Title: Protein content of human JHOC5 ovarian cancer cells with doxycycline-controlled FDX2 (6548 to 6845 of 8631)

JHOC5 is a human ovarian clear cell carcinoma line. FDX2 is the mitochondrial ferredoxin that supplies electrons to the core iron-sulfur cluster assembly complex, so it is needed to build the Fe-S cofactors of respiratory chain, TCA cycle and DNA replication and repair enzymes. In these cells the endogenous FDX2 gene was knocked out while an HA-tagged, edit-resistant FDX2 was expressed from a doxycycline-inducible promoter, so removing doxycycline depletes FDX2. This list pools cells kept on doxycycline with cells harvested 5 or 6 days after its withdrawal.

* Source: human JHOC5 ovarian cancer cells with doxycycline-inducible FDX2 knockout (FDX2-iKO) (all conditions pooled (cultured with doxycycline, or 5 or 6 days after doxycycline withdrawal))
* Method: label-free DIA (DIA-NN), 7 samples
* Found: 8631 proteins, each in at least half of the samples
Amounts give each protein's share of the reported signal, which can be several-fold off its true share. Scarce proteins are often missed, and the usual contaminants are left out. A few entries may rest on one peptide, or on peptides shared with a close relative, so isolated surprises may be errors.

UCK1 (Uridine-cytidine kinase 1) [Q9HA47]: 5.8 ppm; TGIF1 (Homeobox protein TGIF1) [Q15583]: 5.8 ppm; SLC25A44 (Solute carrier family 25 member 44) [Q96H78]: 5.8 ppm; PLEKHA3 (Pleckstrin homology domain-containing family A member 3) [Q9HB20]: 5.8 ppm; BLM (RecQ-like DNA helicase BLM) [P54132]: 5.8 ppm; MTUS1 (Microtubule-associated tumor suppressor 1) [Q9ULD2]: 5.8 ppm; TM7SF2 (Delta(14)-sterol reductase TM7SF2) [O76062]: 5.8 ppm; DTWD2 (tRNA-uridine aminocarboxypropyltransferase 2) [Q8NBA8]: 5.8 ppm.
TMEM164 (Transmembrane protein 164) [Q5U3C3]: 5.8 ppm; E2F3 (Transcription factor E2F3) [O00716]: 5.8 ppm; APH1B (Gamma-secretase subunit APH-1B) [Q8WW43]: 5.8 ppm; MZT2B (Mitotic-spindle organizing protein 2B) [Q6NZ67]: 5.8 ppm; TAF1B (TATA box-binding protein-associated factor RNA polymerase I subunit B) [Q53T94]: 5.8 ppm; LDAF1 (Lipid droplet assembly factor 1) [Q96B96]: 5.8 ppm; JAG1 (Protein jagged-1) [P78504]: 5.8 ppm; MLLT3 (Protein AF-9) [P42568]: 5.8 ppm.
TTC38 (Tetratricopeptide repeat protein 38) [Q5R3I4]: 5.8 ppm; MAN2A2 (Alpha-mannosidase 2x) [P49641]: 5.8 ppm; AK5 (Adenylate kinase isoenzyme 5) [Q9Y6K8]: 5.8 ppm; C18orf21 (UPF0711 protein C18orf21) [Q32NC0]: 5.8 ppm; EIF2AK3 (Eukaryotic translation initiation factor 2-alpha kinase 3) [Q9NZJ5]: 5.8 ppm; MCOLN3 (Mucolipin-3) [Q8TDD5]: 5.8 ppm; TUT7 (Terminal uridylyltransferase 7) [Q5VYS8]: 5.8 ppm; RHBDD3 (Rhomboid domain-containing protein 3) [Q9Y3P4]: 5.8 ppm.
ARHGAP18 (Rho GTPase-activating protein 18) [Q8N392]: 5.8 ppm; NUDCD3 (NudC domain-containing protein 3) [Q8IVD9]: 5.8 ppm; SGSM3 (Small G protein signaling modulator 3) [Q96HU1]: 5.8 ppm; SIRT3 (NAD-dependent protein deacetylase sirtuin-3, mitochondrial) [Q9NTG7]: 5.8 ppm; ZNF217 (Zinc finger protein 217) [O75362]: 5.7 ppm; DDHD2 (Triacylglycerol hydrolase DDHD2) [O94830]: 5.7 ppm; PAQR4 (Progestin and adipoQ receptor family member 4) [Q8N4S7]: 5.7 ppm; CCDC85B (Coiled-coil domain-containing protein 85B) [Q15834]: 5.7 ppm.
B3GALNT1 (UDP-GalNAc:beta-1,3-N-acetylgalactosaminyltransferase 1) [O75752]: 5.7 ppm; BTBD2 (BTB/POZ domain-containing protein 2) [Q9BX70]: 5.7 ppm; PCGF5 (Polycomb group RING finger protein 5) [Q86SE9]: 5.7 ppm; BRIP1 (Fanconi anemia group J protein) [Q9BX63]: 5.7 ppm; NEO1 (Neogenin) [Q92859]: 5.7 ppm; BRD9 (Bromodomain-containing protein 9) [Q9H8M2]: 5.7 ppm; RSRC1 (Serine/Arginine-related protein 53) [Q96IZ7]: 5.7 ppm; TMEM53 (Transmembrane protein 53) [Q6P2H8]: 5.7 ppm.
SERAC1 (Protein SERAC1) [Q96JX3]: 5.7 ppm; ITGA1 (Integrin alpha-1) [P56199]: 5.7 ppm; PPT2 (Lysosomal thioesterase PPT2) [Q9UMR5]: 5.7 ppm; RIC8B (Chaperone Ric-8B) [Q9NVN3]: 5.7 ppm; DNA2 (DNA replication ATP-dependent helicase/nuclease DNA2) [P51530]: 5.7 ppm; MAP4K5 (Mitogen-activated protein kinase kinase kinase kinase 5) [Q9Y4K4]: 5.7 ppm; HDAC4 (Histone deacetylase 4) [P56524]: 5.7 ppm; GCNT2 (N-acetyllactosaminide beta-1,6-N-acetylglucosaminyl-transferase) [Q8N0V5]: 5.7 ppm.
B4GALT5 (Beta-1,4-galactosyltransferase 5) [O43286]: 5.7 ppm; FAM32A (Protein FAM32A) [Q9Y421]: 5.7 ppm; SLC37A3 (Sugar phosphate exchanger 3) [Q8NCC5]: 5.7 ppm; ALKBH2 (DNA oxidative demethylase ALKBH2) [Q6NS38]: 5.7 ppm; LPCAT2 (Lysophosphatidylcholine acyltransferase 2) [Q7L5N7]: 5.7 ppm; SRD5A3 (Polyprenal reductase) [Q9H8P0]: 5.7 ppm; UPRT (Uracil phosphoribosyltransferase homolog) [Q96BW1]: 5.7 ppm; KCTD9 (BTB/POZ domain-containing protein KCTD9) [Q7L273]: 5.7 ppm.
MANEAL (Glycoprotein endo-alpha-1,2-mannosidase-like protein) [Q5VSG8]: 5.7 ppm; ARB2A (Cotranscriptional regulator ARB2A) [Q8WUF8]: 5.7 ppm; MARCHF7 (E3 ubiquitin-protein ligase MARCHF7) [Q9H992]: 5.7 ppm; ZNF771 (Zinc finger protein 771) [Q7L3S4]: 5.7 ppm; ZNF609 (Zinc finger protein 609) [O15014]: 5.7 ppm; PIAS4 (E3 SUMO-protein ligase PIAS4) [Q8N2W9]: 5.7 ppm; TADA1 (Transcriptional adapter 1) [Q96BN2]: 5.7 ppm; EXPH5 (Exophilin-5) [Q8NEV8]: 5.7 ppm.
PGR (Progesterone receptor) [P06401]: 5.7 ppm; CDR2 (Cerebellar degeneration-related protein 2) [Q01850]: 5.7 ppm; SHROOM4 (Protein Shroom4) [Q9ULL8]: 5.7 ppm; MTSS1 (Protein MTSS 1) [O43312]: 5.6 ppm; TP53 (Cellular tumor antigen p53) [P04637]: 5.6 ppm; FAM133B/FAM133A (Protein FAM133B) [Q5BKY9]: 5.6 ppm; PEMT (Phosphatidylethanolamine N-methyltransferase) [Q9UBM1]: 5.6 ppm; TUBGCP6 (Gamma-tubulin complex component 6) [Q96RT7]: 5.6 ppm.
SGSH (N-sulphoglucosamine sulphohydrolase) [P51688]: 5.6 ppm; PGBD3 (PiggyBac transposable element-derived protein 3) [Q8N328]: 5.6 ppm; SMG5 (Nonsense-mediated mRNA decay factor SMG5) [Q9UPR3]: 5.6 ppm; COQ3 (Ubiquinone biosynthesis O-methyltransferase, mitochondrial) [Q9NZJ6]: 5.6 ppm; RNF138 (E3 ubiquitin-protein ligase RNF138) [Q8WVD3]: 5.6 ppm; PEX26 (Peroxisome assembly protein 26) [Q7Z412]: 5.6 ppm; OPA3 (Optic atrophy 3 protein) [Q9H6K4]: 5.6 ppm; SSH1 (Protein phosphatase Slingshot homolog 1) [Q8WYL5]: 5.6 ppm.
CHPF2 (Chondroitin sulfate glucuronyltransferase) [Q9P2E5]: 5.6 ppm; ETV3 (ETS translocation variant 3) [P41162]: 5.6 ppm; JARID2 (Protein Jumonji) [Q92833]: 5.6 ppm; IRF9 (Interferon regulatory factor 9) [Q00978]: 5.6 ppm; FBXO21 (F-box only protein 21) [O94952]: 5.6 ppm; ZNF629 (Zinc finger protein 629) [Q9UEG4]: 5.6 ppm; L1CAM (Neural cell adhesion molecule L1) [P32004]: 5.6 ppm; KIF13A (Kinesin-like protein KIF13A) [Q9H1H9]: 5.6 ppm.
ZBTB41 (Zinc finger and BTB domain-containing protein 41) [Q5SVQ8]: 5.6 ppm; CASP8AP2 (CASP8-associated protein 2) [Q9UKL3]: 5.6 ppm; NQO2 (Ribosyldihydronicotinamide dehydrogenase [quinone]) [P16083]: 5.6 ppm; SUDS3 (Sin3 histone deacetylase corepressor complex component SDS3) [Q9H7L9]: 5.5 ppm; EIF4E3 (Eukaryotic translation initiation factor 4E type 3) [Q8N5X7]: 5.5 ppm; CENPN (Centromere protein N) [Q96H22]: 5.5 ppm; TTC7A (Tetratricopeptide repeat protein 7A) [Q9ULT0]: 5.5 ppm; DCP2 (m7GpppN-mRNA hydrolase) [Q8IU60]: 5.5 ppm.
ITPKA (Inositol-trisphosphate 3-kinase A) [P23677]: 5.5 ppm; CIAO3 (Cytosolic iron-sulfur assembly component 3) [Q9H6Q4]: 5.5 ppm; FAM110C (Protein FAM110C) [Q1W6H9]: 5.5 ppm; ATXN1 (Ataxin-1) [P54253]: 5.5 ppm; ZDHHC14 (Palmitoyltransferase ZDHHC14) [Q8IZN3]: 5.5 ppm; MYORG (Myogenesis-regulating glycosidase) [Q6NSJ0]: 5.5 ppm; PRXL2C (Peroxiredoxin-like 2C) [Q7RTV5]: 5.5 ppm; CIC (Protein capicua homolog) [Q96RK0]: 5.5 ppm.
RFTN1 (Raftlin) [Q14699]: 5.5 ppm; USP16 (Ubiquitin carboxyl-terminal hydrolase 16) [Q9Y5T5]: 5.5 ppm; NFYA (Nuclear transcription factor Y subunit alpha) [P23511]: 5.5 ppm; CKS2 (Cyclin-dependent kinases regulatory subunit 2) [P33552]: 5.5 ppm; NUDT15 (Nucleotide triphosphate diphosphatase NUDT15) [Q9NV35]: 5.5 ppm; SLC25A14 (Brain mitochondrial carrier protein 1) [O95258]: 5.5 ppm; ZNF397 (Zinc finger protein 397) [Q8NF99]: 5.5 ppm; ZMYM2 (Zinc finger MYM-type protein 2) [Q9UBW7]: 5.5 ppm.
SLC25A25 (Mitochondrial adenyl nucleotide antiporter SLC25A25) [Q6KCM7]: 5.5 ppm; KEAP1 (Kelch-like ECH-associated protein 1) [Q14145]: 5.5 ppm; PRSS23 (Serine protease 23) [O95084]: 5.5 ppm; ZKSCAN1 (Zinc finger protein with KRAB and SCAN domains 1) [P17029]: 5.5 ppm; LY6K (Lymphocyte antigen 6K) [Q17RY6]: 5.5 ppm; HDDC3 (Guanosine-3',5'-bis(diphosphate) 3'-pyrophosphohydrolase MESH1) [Q8N4P3]: 5.5 ppm; ABHD15 (Protein ABHD15) [Q6UXT9]: 5.5 ppm; DRAM2 (DNA damage-regulated autophagy modulator protein 2) [Q6UX65]: 5.5 ppm.
TSKU (Tsukushi) [Q8WUA8]: 5.5 ppm; KLHL12 (Kelch-like protein 12) [Q53G59]: 5.5 ppm; RUBCN (Run domain Beclin-1-interacting and cysteine-rich domain-containing protein) [Q92622]: 5.5 ppm; EXT1 (Exostosin-1) [Q16394]: 5.4 ppm; C3orf38 (Uncharacterized protein C3orf38) [Q5JPI3]: 5.4 ppm; TBC1D2B (TBC1 domain family member 2B) [Q9UPU7]: 5.4 ppm; DLC1 (Rho GTPase-activating protein 7) [Q96QB1]: 5.4 ppm; NR2F2 (COUP transcription factor 2) [P24468]: 5.4 ppm.
ZDHHC21 (Palmitoyltransferase ZDHHC21) [Q8IVQ6]: 5.4 ppm; PAPOLG (Poly(A) polymerase gamma) [Q9BWT3]: 5.4 ppm; MTHFSD (Methenyltetrahydrofolate synthase domain-containing protein) [Q2M296]: 5.4 ppm; HS6ST2 (Heparan-sulfate 6-O-sulfotransferase 2) [Q96MM7]: 5.4 ppm; TAB2 (TGF-beta-activated kinase 1 and MAP3K7-binding protein 2) [Q9NYJ8]: 5.4 ppm; ZFPM2 (Zinc finger protein ZFPM2) [Q8WW38]: 5.4 ppm; ZFP91 (E3 ubiquitin-protein ligase ZFP91) [Q96JP5]: 5.4 ppm; NAT14 (Probable N-acetyltransferase 14) [Q8WUY8]: 5.4 ppm.
TTC14 (Tetratricopeptide repeat protein 14) [Q96N46]: 5.4 ppm; BDH2 (Dehydrogenase/reductase SDR family member 6) [Q9BUT1]: 5.4 ppm; COX10 (Protoheme IX farnesyltransferase, mitochondrial) [Q12887]: 5.4 ppm; ZNF496 (Zinc finger protein 496) [Q96IT1]: 5.4 ppm; LZTR1 (Leucine-zipper-like transcriptional regulator 1) [Q8N653]: 5.4 ppm; PPP1R9A (Neurabin-1) [Q9ULJ8]: 5.4 ppm; BTBD9 (BTB/POZ domain-containing protein 9) [Q96Q07]: 5.4 ppm; TMEM184A (Transmembrane protein 184A) [Q6ZMB5]: 5.4 ppm.
G6PC3 (Glucose-6-phosphatase 3) [Q9BUM1]: 5.4 ppm; DICER1 (Endoribonuclease Dicer) [Q9UPY3]: 5.4 ppm; ANKRD33B (Ankyrin repeat domain-containing protein 33B) [A6NCL7]: 5.4 ppm; FAM83B (Protein FAM83B) [Q5T0W9]: 5.4 ppm; TRIM13 (E3 ubiquitin-protein ligase TRIM13) [O60858]: 5.4 ppm; TPK1 (Thiamine pyrophosphokinase 1) [Q9H3S4]: 5.4 ppm; BUB1 (Mitotic checkpoint serine/threonine-protein kinase BUB1) [O43683]: 5.4 ppm; ABRAXAS1 (BRCA1-A complex subunit Abraxas 1) [Q6UWZ7]: 5.4 ppm.
IFT22 (Intraflagellar transport protein 22 homolog) [Q9H7X7]: 5.4 ppm; PWWP2A (PWWP domain-containing protein 2A) [Q96N64]: 5.4 ppm; SLC5A3 (Sodium/myo-inositol cotransporter) [P53794]: 5.4 ppm; DSTYK (Dual serine/threonine and tyrosine protein kinase) [Q6XUX3]: 5.4 ppm; KIF18A (Kinesin-like protein KIF18A) [Q8NI77]: 5.4 ppm; GTF3C6 (General transcription factor 3C polypeptide 6) [Q969F1]: 5.4 ppm; KATNBL1 (KATNB1-like protein 1) [Q9H079]: 5.4 ppm; GRB10 (Growth factor receptor-bound protein 10) [Q13322]: 5.4 ppm.
PSRC1 (Proline/serine-rich coiled-coil protein 1) [Q6PGN9]: 5.4 ppm; FOXJ2 (Forkhead box protein J2) [Q9P0K8]: 5.4 ppm; TFPT (TCF3 fusion partner) [P0C1Z6]: 5.3 ppm; SIMC1 (SUMO-interacting motif-containing protein 1) [Q8NDZ2]: 5.3 ppm; ARHGAP19 (Rho GTPase-activating protein 19) [Q14CB8]: 5.3 ppm; MYBL2 (Myb-related protein B) [P10244]: 5.3 ppm; PDCD7 (Programmed cell death protein 7) [Q8N8D1]: 5.3 ppm; MED9 (Mediator of RNA polymerase II transcription subunit 9) [Q9NWA0]: 5.3 ppm.
CPQ (Carboxypeptidase Q) [Q9Y646]: 5.3 ppm; FBXO42 (F-box only protein 42) [Q6P3S6]: 5.3 ppm; AMOTL2 (Angiomotin-like protein 2) [Q9Y2J4]: 5.3 ppm; NT5C3B (7-methylguanosine phosphate-specific 5'-nucleotidase) [Q969T7]: 5.3 ppm; RNASEL (2-5A-dependent ribonuclease) [Q05823]: 5.3 ppm; CRLS1 (Cardiolipin synthase (CMP-forming)) [Q9UJA2]: 5.3 ppm; TMEM9B (Transmembrane protein 9B) [Q9NQ34]: 5.3 ppm; CLK1 (Dual specificity protein kinase CLK1) [P49759]: 5.3 ppm.
TTC33 (Tetratricopeptide repeat protein 33) [Q6PID6]: 5.3 ppm; BCLAF3 (BCLAF1 and THRAP3 family member 3) [A2AJT9]: 5.3 ppm; GBP1 (Guanylate-binding protein 1) [P32455]: 5.3 ppm; CUL9 (Cullin-9) [Q8IWT3]: 5.3 ppm; ITFG2 (KICSTOR complex protein ITFG2) [Q969R8]: 5.3 ppm; HINT2 (Adenosine 5'-monophosphoramidase HINT2) [Q9BX68]: 5.3 ppm; ITPKB (Inositol-trisphosphate 3-kinase B) [P27987]: 5.3 ppm; GPR108 (Protein GPR108) [Q9NPR9]: 5.3 ppm.
MTMR12 (Myotubularin-related protein 12) [Q9C0I1]: 5.3 ppm; ARG2 (Arginase-2, mitochondrial) [P78540]: 5.3 ppm; ORMDL1 (ORM1-like protein 1) [Q9P0S3]: 5.3 ppm; EPB41L4A (Band 4.1-like protein 4A) [Q9HCS5]: 5.3 ppm; BLOC1S5 (Biogenesis of lysosome-related organelles complex 1 subunit 5) [Q8TDH9]: 5.3 ppm; TBC1D1 (TBC1 domain family member 1) [Q86TI0]: 5.3 ppm; ALAD (Delta-aminolevulinic acid dehydratase) [P13716]: 5.3 ppm; ATG13 (Autophagy-related protein 13) [O75143]: 5.3 ppm.
VGLL4 (Transcription cofactor vestigial-like protein 4) [Q14135]: 5.3 ppm; ZBTB40 (Zinc finger and BTB domain-containing protein 40) [Q9NUA8]: 5.3 ppm; INTS15 (Integrator complex subunit 15) [Q96N11]: 5.3 ppm; SNAP91 (Clathrin coat assembly protein AP180) [O60641]: 5.3 ppm; RETREG1 (Reticulophagy regulator 1) [Q9H6L5]: 5.2 ppm; DFFB (DNA fragmentation factor subunit beta) [O76075]: 5.2 ppm; CYB5R4 (Cytochrome b5 reductase 4) [Q7L1T6]: 5.2 ppm; RNF11 (RING finger protein 11) [Q9Y3C5]: 5.2 ppm.
ASTE1 (Single-strand DNA endonuclease ASTE1) [Q2TB18]: 5.2 ppm; TNFAIP3 (Tumor necrosis factor alpha-induced protein 3) [P21580]: 5.2 ppm; RAP1GAP (Rap1 GTPase-activating protein 1) [P47736]: 5.2 ppm; CRELD1 (Protein disulfide isomerase CRELD1) [Q96HD1]: 5.2 ppm; IRF3 (Interferon regulatory factor 3) [Q14653]: 5.2 ppm; SUV39H2 (Histone-lysine N-methyltransferase SUV39H2) [Q9H5I1]: 5.2 ppm; SELENOO (Protein adenylyltransferase SelO, mitochondrial) [Q9BVL4]: 5.2 ppm; SDCCAG8 (Serologically defined colon cancer antigen 8) [Q86SQ7]: 5.2 ppm.
CENPK (Centromere protein K) [Q9BS16]: 5.2 ppm; ADRB2 (Beta-2 adrenergic receptor) [P07550]: 5.2 ppm; SH3BP2 (SH3 domain-binding protein 2) [P78314]: 5.2 ppm; SLF2 (SMC5-SMC6 complex localization factor protein 2) [Q8IX21]: 5.2 ppm; MRTFB (Myocardin-related transcription factor B) [Q9ULH7]: 5.2 ppm; FADD (FAS-associated death domain protein) [Q13158]: 5.2 ppm; MIER3 (Mesoderm induction early response protein 3) [Q7Z3K6]: 5.2 ppm; ZBTB1 (Zinc finger and BTB domain-containing protein 1) [Q9Y2K1]: 5.2 ppm.
NAXD (ATP-dependent (S)-NAD(P)H-hydrate dehydratase) [Q8IW45]: 5.2 ppm; PRMT9 (Protein arginine N-methyltransferase 9) [Q6P2P2]: 5.2 ppm; ZFYVE26 (Zinc finger FYVE domain-containing protein 26) [Q68DK2]: 5.2 ppm; RNF144B (E3 ubiquitin-protein ligase RNF144B) [Q7Z419]: 5.2 ppm; ZNF445 (Zinc finger protein 445) [P59923]: 5.2 ppm; RLF (Zinc finger protein Rlf) [Q13129]: 5.2 ppm; ARHGAP10 (Rho GTPase-activating protein 10) [A1A4S6]: 5.2 ppm; ABCD4 (Lysosomal cobalamin transporter ABCD4) [O14678]: 5.2 ppm.
RGP1 (RAB6A-GEF complex partner protein 2) [Q92546]: 5.2 ppm; ZSCAN18 (Zinc finger and SCAN domain-containing protein 18) [Q8TBC5]: 5.2 ppm; RUFY3 (Protein RUFY3) [Q7L099]: 5.1 ppm; RELB (Transcription factor RelB) [Q01201]: 5.1 ppm; BACH2 (Transcription regulator protein BACH2) [Q9BYV9]: 5.1 ppm; PLA2G7 (Platelet-activating factor acetylhydrolase) [Q13093]: 5.1 ppm; MTMR3 (Phosphatidylinositol-3,5-bisphosphate 3-phosphatase MTMR3) [Q13615]: 5.1 ppm; RAPGEF6 (Rap guanine nucleotide exchange factor 6) [Q8TEU7]: 5.1 ppm.
LIN37 (Protein lin-37 homolog) [Q96GY3]: 5.1 ppm; CYTH2 (Cytohesin-2) [Q99418]: 5.1 ppm; EEF2KMT (Protein-lysine N-methyltransferase EEF2KMT) [Q96G04]: 5.1 ppm; TAF10 (Transcription initiation factor TFIID subunit 10) [Q12962]: 5.1 ppm; AHR (Aryl hydrocarbon receptor) [P35869]: 5.1 ppm; GCNT1 (Beta-1,3-galactosyl-O-glycosyl-glycoprotein beta-1,6-N-acetylglucosaminyltransferase) [Q02742]: 5.1 ppm; PTCD2 (Pentatricopeptide repeat-containing protein 2, mitochondrial) [Q8WV60]: 5.1 ppm; YBEY (Endoribonuclease YbeY) [P58557]: 5.1 ppm.
GABARAPL1 (Gamma-aminobutyric acid receptor-associated protein-like 1) [Q9H0R8]: 5.1 ppm; DDX11L8/DDX12P (Putative ATP-dependent DNA helicase DDX11-like protein 8) [A8MPP1]: 5.1 ppm; SLC35C2 (Solute carrier family 35 member C2) [Q9NQQ7]: 5.1 ppm; FOXP4 (Forkhead box protein P4) [Q8IVH2]: 5.1 ppm; SNAPC5 (snRNA-activating protein complex subunit 5) [O75971]: 5.1 ppm; CENPI (Centromere protein I) [Q92674]: 5.1 ppm; KNL1 (Outer kinetochore KNL1 complex subunit KNL1) [Q8NG31]: 5.1 ppm; THAP1 (THAP domain-containing protein 1) [Q9NVV9]: 5.1 ppm.
BMAL1 (Basic helix-loop-helix ARNT-like protein 1) [O00327]: 5.1 ppm; LMBRD2 (G-protein coupled receptor-associated protein LMBRD2) [Q68DH5]: 5.1 ppm; GNA12 (Guanine nucleotide-binding protein subunit alpha-12) [Q03113]: 5.1 ppm; SFXN2 (Sideroflexin-2) [Q96NB2]: 5.1 ppm; ZKSCAN8 (Zinc finger protein with KRAB and SCAN domains 8) [Q15776]: 5.1 ppm; CBX7 (Chromobox protein homolog 7) [O95931]: 5 ppm; TLCD1 (TLC domain-containing protein 1) [Q96CP7]: 5 ppm; ZDHHC3 (Palmitoyltransferase ZDHHC3) [Q9NYG2]: 5 ppm.
RAD17 (Cell cycle checkpoint protein RAD17) [O75943]: 5 ppm; BARD1 (BRCA1-associated RING domain protein 1) [Q99728]: 5 ppm; SLC35F5 (Solute carrier family 35 member F5) [Q8WV83]: 5 ppm; FOXE1 (Forkhead box protein E1) [O00358]: 5 ppm; TUT1 (Speckle targeted PIP5K1A-regulated poly(A) polymerase) [Q9H6E5]: 5 ppm; SLC39A7 (Zinc transporter SLC39A7) [Q92504]: 5 ppm; MTFR1L (Mitochondrial fission regulator 1-like) [Q9H019]: 5 ppm; PAN3 (PAN2-PAN3 deadenylation complex subunit PAN3) [Q58A45]: 5 ppm.
PPP1R14C (Protein phosphatase 1 regulatory subunit 14C) [Q8TAE6]: 5 ppm; MTERF1 (Transcription termination factor 1, mitochondrial) [Q99551]: 5 ppm; GBA2 (Non-lysosomal glucosylceramidase) [Q9HCG7]: 5 ppm; AKT3 (RAC-gamma serine/threonine-protein kinase) [Q9Y243]: 5 ppm; FBXW8 (F-box/WD repeat-containing protein 8) [Q8N3Y1]: 5 ppm; ARL14EP (ARL14 effector protein) [Q8N8R7]: 5 ppm; SLC25A28 (Mitoferrin-2) [Q96A46]: 5 ppm; CDC42EP3 (Cdc42 effector protein 3) [Q9UKI2]: 5 ppm.
KLHDC3 (Kelch domain-containing protein 3) [Q9BQ90]: 5 ppm; CEP78 (Centrosomal protein of 78 kDa) [Q5JTW2]: 5 ppm; TEDC1 (Tubulin epsilon and delta complex protein 1) [Q86SX3]: 5 ppm; POLR2I (DNA-directed RNA polymerase II subunit RPB9) [P36954]: 4.9 ppm; TAF13 (Transcription initiation factor TFIID subunit 13) [Q15543]: 4.9 ppm; SLC9A1 (Sodium/hydrogen exchanger 1) [P19634]: 4.9 ppm; FANCE (Fanconi anemia group E protein) [Q9HB96]: 4.9 ppm; TBC1D22B (TBC1 domain family member 22B) [Q9NU19]: 4.9 ppm.
ZFHX3 (Zinc finger homeobox protein 3) [Q15911]: 4.9 ppm; UBP1 (Upstream-binding protein 1) [Q9NZI7]: 4.9 ppm; TMEM186 (Transmembrane protein 186) [Q96B77]: 4.9 ppm; BRPF1 (Peregrin) [P55201]: 4.9 ppm; RB1CC1 (RB1-inducible coiled-coil protein 1) [Q8TDY2]: 4.9 ppm; RSPH6A (Radial spoke head protein 6 homolog A) [Q9H0K4]: 4.9 ppm; ACVR1B (Activin receptor type-1B) [P36896]: 4.9 ppm; METTL26 (Methyltransferase-like 26) [Q96S19]: 4.9 ppm.
RAB3IP (Rab-3A-interacting protein) [Q96QF0]: 4.9 ppm; ESCO1 (N-acetyltransferase ESCO1) [Q5FWF5]: 4.9 ppm; TENM3 (Teneurin-3) [Q9P273]: 4.9 ppm; PSTPIP2 (Proline-serine-threonine phosphatase-interacting protein 2) [Q9H939]: 4.9 ppm; MAN1A1 (Mannosyl-oligosaccharide 1,2-alpha-mannosidase IA) [P33908]: 4.9 ppm; SAV1 (Protein salvador homolog 1) [Q9H4B6]: 4.9 ppm; ZDBF2 (DBF4-type zinc finger-containing protein 2) [Q9HCK1]: 4.9 ppm; HMSD (Serpin-like protein HMSD) [A8MTL9]: 4.9 ppm.
CACTIN (Splicing factor Cactin) [Q8WUQ7]: 4.9 ppm; ANKRD49 (Ankyrin repeat domain-containing protein 49) [Q8WVL7]: 4.9 ppm.